## MSN4 Zinc finger protein MSN4 in Saccharomyces cerevisiae

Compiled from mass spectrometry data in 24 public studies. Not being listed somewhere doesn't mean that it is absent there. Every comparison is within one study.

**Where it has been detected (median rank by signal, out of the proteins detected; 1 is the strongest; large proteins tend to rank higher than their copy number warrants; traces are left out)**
* cultured cells; rank 2400 of 3900 (12 studies, middle half 1800 to 2800)

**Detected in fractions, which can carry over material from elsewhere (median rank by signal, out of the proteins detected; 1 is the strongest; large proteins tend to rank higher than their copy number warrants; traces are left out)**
* cultured cells, 78,000 g pellet; rank 570 of 2800 (1 study)
* cultured cells, chromatin; rank 730 of 4300 (2 studies, 480 to 980)
* cultured cells, 1,000 g pellet; rank 1100 of 3900 (1 study)
* cultured cells, 24,000 g pellet; rank 1000 of 3400 (1 study)

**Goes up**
* haploid Saccharomyces cerevisiae cells grown in SCD medium | antimycin A vs no antimycin A, 20 h glucose starvation | 3.4× (n=4)

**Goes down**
* wild-type Saccharomyces cerevisiae cells grown in SCD medium | tunicamycin (4 h) vs untreated | 1.9× (n=4)
* wild-type Saccharomyces cerevisiae cells grown in SCD medium | tunicamycin (4 h) vs untreated, in rpn4 deletion cells | 1.8× (n=4)
* chromatin fraction of alpha-factor G1-arrested Saccharomyces cerevisiae cells | Zeocin vs untreated, in wild-type cells | 1.8× (n=3)
* Saccharomyces cerevisiae BY4741 rrp6 deletion cells vs Saccharomyces cerevisiae BY4741 wild-type cells | rrp6 deletion vs wild type, both naive | 3.3× (n=4)
* Saccharomyces cerevisiae BY4741 cells | 2 h glycerol at 37°C vs glucose, wild type | 3.3× (n=4)
* clarified lysate of Saccharomyces cerevisiae BY4742 cells from log-phase culture | desiccated and rehydrated soluble fraction vs total lysate | 1.5× (n=3)
* whole cells of Saccharomyces cerevisiae strain BY4741 | oleate vs glucose as carbon source | quantified only in glucose (n=4)
* haploid Saccharomyces cerevisiae cells grown in SCD medium | glucose starvation in SC medium for 20 h vs exponential growth in glucose medium | 2.3× (n=4)
* haploid Saccharomyces cerevisiae cells grown in SCD medium | prior heat shock vs no heat shock, 20 h glucose starvation with antimycin A | 1.7× (n=4)

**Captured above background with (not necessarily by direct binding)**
* cobalt-affinity pull-downs from UV-irradiated Saccharomyces cerevisiae W303 cells | His-Hsc82 pull-down vs untagged strain pull-down | 2.4× (n=3)
* TAP pull-downs from Saccharomyces cerevisiae BY4741 cells grown in YPD | Prp43-TAP pull-down vs untagged control pull-down | quantified only in Prp43-TAP (n=4)
* streptavidin pull-downs from Saccharomyces cerevisiae cells | Tpk1-TurboID pull-down vs wild type without TurboID | 2.7× (n=2)
* streptavidin pull-downs from Saccharomyces cerevisiae cells | Tpk2-TurboID pull-down vs wild type without TurboID | 5.5× (n=2)
* streptavidin pull-downs from biotin-labelled Saccharomyces cerevisiae cells treated with rapamycin (200 ng/ml, 30 min) | TurboID-V5-Rts3 vs TurboID-V5-Envy | 3.3× (n=3)
* streptavidin pull-downs from biotin-labelled Saccharomyces cerevisiae cells treated with rapamycin (200 ng/ml, 30 min) | TurboID-V5-Rts3 vs NLS-TurboID-V5-Envy | 2.6× (n=3)

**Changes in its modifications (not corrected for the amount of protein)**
* S100 phosphorylation (P33749): Saccharomyces cerevisiae cells grown in synthetic dextrose complete medium | rapamycin for 1 h vs untreated, in npr1 deletion cells | 1.9× higher (n=3)
* S100 phosphorylation (P33749): Saccharomyces cerevisiae wild-type cells grown in synthetic dextrose complete medium | nitrogen starvation vs exponential growth, wild type | 3.1× lower (n=6)
* S138 phosphorylation (P33749): Saccharomyces cerevisiae cells grown in synthetic dextrose complete medium | rapamycin for 1 h vs untreated, in npr1 deletion cells | 6.7× higher (n=3)
* S138 phosphorylation (P33749): Saccharomyces cerevisiae wild-type cells grown in synthetic dextrose complete medium | nitrogen starvation vs exponential growth, wild type | 2.7× higher (n=6)
* S178 phosphorylation (P33749): Saccharomyces cerevisiae wild-type cells grown in synthetic dextrose complete medium | nitrogen starvation vs exponential growth, wild type | 2.3× lower (n=6)
* S279 phosphorylation (P33749): Saccharomyces cerevisiae wild-type cells grown in synthetic dextrose complete medium | nitrogen starvation vs exponential growth, wild type | 1.7× higher (n=6)
* S316 phosphorylation (P33749): Saccharomyces cerevisiae cells grown in SD medium | 8 days of starvation vs exponential growth, both untreated | quantified only in exponential untreated (n=3)
* S316 phosphorylation (P33749): Saccharomyces cerevisiae cells grown in SD medium | heat shock vs exponential growth, both untreated | 4× lower (n=3)
* S319 phosphorylation (P33749): Saccharomyces cerevisiae cells grown in synthetic dextrose complete medium | rapamycin for 1 h vs untreated, in npr1 deletion cells | 1.7× higher (n=3)
* S319 phosphorylation (P33749): Saccharomyces cerevisiae cells grown in SD medium | 8 days of starvation vs exponential growth, both untreated | quantified only in exponential untreated (n=3)
* S319 phosphorylation (P33749): Saccharomyces cerevisiae cells grown in SD medium | heat shock vs exponential growth, both untreated | 3.7× lower (n=3)
* S319 phosphorylation (P33749): Saccharomyces cerevisiae wild-type cells grown in synthetic dextrose complete medium | nitrogen starvation vs exponential growth, wild type | 1.8× lower (n=6)
* S319 phosphorylation (P33749): Saccharomyces cerevisiae BY4741 cells | starvation vs exponential growth | quantified only in Exponential (n=2)
* S364 phosphorylation (P33749): Saccharomyces cerevisiae cells grown in synthetic dextrose complete medium | rapamycin for 1 h vs untreated, in npr1 deletion cells | 1.7× lower (n=3)
* S364 phosphorylation (P33749): Saccharomyces cerevisiae wild-type cells grown in synthetic dextrose complete medium | nitrogen starvation vs exponential growth, wild type | 1.8× lower (n=6)
* S369 phosphorylation (P33749): Saccharomyces cerevisiae wild-type cells grown in synthetic dextrose complete medium | nitrogen starvation vs exponential growth, wild type | 2.8× higher (n=6)
* S371 phosphorylation (P33749): Saccharomyces cerevisiae wild-type cells grown in synthetic dextrose complete medium | nitrogen starvation vs exponential growth, wild type | 1.5× lower (n=6)
* S372 phosphorylation (P33749): Saccharomyces cerevisiae wild-type cells grown in synthetic dextrose complete medium | nitrogen starvation vs exponential growth, wild type | 2× lower (n=6)
* S373 phosphorylation (P33749): Saccharomyces cerevisiae cells grown in synthetic dextrose complete medium | rapamycin for 1 h vs untreated, in npr1 deletion cells | 2.8× lower (n=3)
* S373 phosphorylation (P33749): Saccharomyces cerevisiae wild-type cells grown in synthetic dextrose complete medium | nitrogen starvation vs exponential growth, wild type | 1.9× lower (n=6)
* S473 phosphorylation (P33749): Saccharomyces cerevisiae wild-type cells grown in synthetic dextrose complete medium | nitrogen starvation vs exponential growth, wild type | 3.5× lower (n=6)
* S488 phosphorylation (P33749): Saccharomyces cerevisiae cells grown in SD medium | PKA inhibitor vs untreated, in exponential growth | 21× lower (n=3)
* S488 phosphorylation (P33749): Saccharomyces cerevisiae cells grown in SD medium | 8 days of starvation vs exponential growth, both untreated | 7.6× lower (n=3)
* S531 phosphorylation (P33749): Saccharomyces cerevisiae BY4741 cells | starvation vs exponential growth | 9.3× lower (n=2)
* S532 phosphorylation (P33749): Saccharomyces cerevisiae wild-type cells grown in synthetic dextrose complete medium | nitrogen starvation vs exponential growth, wild type | 1.9× lower (n=6)
* S532 phosphorylation (P33749): Saccharomyces cerevisiae BY4741 cells | starvation vs exponential growth | 7.6× lower (n=2)
* S533 phosphorylation (P33749): Saccharomyces cerevisiae cells grown in synthetic dextrose complete medium | rapamycin for 1 h vs untreated, in npr1 deletion cells | 1.5× higher (n=3)
* S537 phosphorylation (P33749): Saccharomyces cerevisiae cells grown in synthetic dextrose complete medium | rapamycin for 1 h vs untreated, in npr1 deletion cells | 1.8× higher (n=3)
* S537 phosphorylation (P33749): Saccharomyces cerevisiae cells grown in SD medium | heat shock vs exponential growth, both untreated | 3.1× lower (n=3)
* S537 phosphorylation (P33749): Saccharomyces cerevisiae BY4741 cells | starvation vs exponential growth | 11× lower (n=2)
* S558 phosphorylation (P33749): Saccharomyces cerevisiae cells grown in SD medium | PKA inhibitor vs untreated, under heat shock | 10× lower (n=3)
* S558 phosphorylation (P33749): Saccharomyces cerevisiae cells grown in SD medium | heat shock vs exponential growth, both untreated | 2.5× lower (n=3)
* S8 phosphorylation (P33749): Saccharomyces cerevisiae wild-type cells grown in synthetic dextrose complete medium | nitrogen starvation vs exponential growth, wild type | 1.8× lower (n=6)
* S9 phosphorylation (P33749): Saccharomyces cerevisiae cells grown in synthetic dextrose complete medium | rim15 deletion vs wild type, both treated with rapamycin for 1 h | 3.5× lower (n=3)
* S9 phosphorylation (P33749): Saccharomyces cerevisiae wild-type cells grown in synthetic dextrose complete medium | nitrogen starvation vs exponential growth, wild type | 1.7× lower (n=6)
* S91 phosphorylation (P33749): Saccharomyces cerevisiae cells grown in synthetic dextrose complete medium | rapamycin for 1 h vs untreated, in npr1 deletion cells | 1.7× lower (n=3)
* T142 phosphorylation (P33749): Saccharomyces cerevisiae cells grown in synthetic dextrose complete medium | rim15 deletion vs wild type, both treated with rapamycin for 1 h | 3.7× lower (n=3)
* T142 phosphorylation (P33749): Saccharomyces cerevisiae cells grown in synthetic dextrose complete medium | rapamycin for 1 h vs untreated, in npr1 deletion cells | 3.8× higher (n=3)
* T142 phosphorylation (P33749): Saccharomyces cerevisiae wild-type cells grown in synthetic dextrose complete medium | nitrogen starvation vs exponential growth, wild type | 2.4× higher (n=6)
* T184 phosphorylation (P33749): Saccharomyces cerevisiae cells grown in synthetic dextrose complete medium | rapamycin for 1 h vs untreated, in npr1 deletion cells | 1.6× higher (n=3)
* T323 phosphorylation (P33749): Saccharomyces cerevisiae cells grown in synthetic dextrose complete medium | rapamycin for 1 h vs untreated, in npr1 deletion cells | 1.8× higher (n=3)
* T479 phosphorylation (P33749): Saccharomyces cerevisiae cells grown in synthetic dextrose complete medium | rim15 deletion vs wild type, both treated with rapamycin for 1 h | 3.3× lower (n=3)
* T479 phosphorylation (P33749): Saccharomyces cerevisiae cells grown in synthetic dextrose complete medium | rapamycin for 1 h vs untreated, in npr1 deletion cells | 1.7× higher (n=3)
* T560 phosphorylation (P33749): Saccharomyces cerevisiae BY4741 cells | starvation vs exponential growth | 3.4× lower (n=2)
* T87 phosphorylation (P33749): Saccharomyces cerevisiae cells grown in synthetic dextrose complete medium | rapamycin for 1 h vs untreated, in npr1 deletion cells | 1.6× higher (n=3)